Title: Glycine max GLYMA_09G010000 (Fumarylacetoacetase) [I1KZY9]

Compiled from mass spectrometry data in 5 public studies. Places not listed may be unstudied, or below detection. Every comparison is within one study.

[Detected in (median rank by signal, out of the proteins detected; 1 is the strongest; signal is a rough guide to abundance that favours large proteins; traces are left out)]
• root [no. 230 of 5500 (1 study)]
• radicle [no. 330 of 3100 (1 study)]
• leaf [no. 640 of 4500 (2 studies, 520 to 760)]
• tofu [no. 420 of 1300 (1 study)]
• tempeh (microbial community with Glycine max) [no. 500 of 1100 (1 study)]
• miso (microbial community with Glycine max) [no. 560 of 1200 (1 study)]

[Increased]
• low phosphate vs high phosphate, in first trifoliate leaves of soybean (Williams 82) seedlings grown hydroponically: 1.9x (n=3)